Bromodomain adjacent to zinc finger domain 1A (BAZ1A) in Sus scrofa [F1SHI5]

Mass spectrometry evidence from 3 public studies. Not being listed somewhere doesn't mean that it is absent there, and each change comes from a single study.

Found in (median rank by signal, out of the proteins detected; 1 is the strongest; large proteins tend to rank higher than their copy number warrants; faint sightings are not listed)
granulosa cells  #1800 of 4300 (1 study)
pancreatic ductal organoids  #3900 of 8300 (1 study)
anterior pituitary cells  #4200 of 6400 (1 study)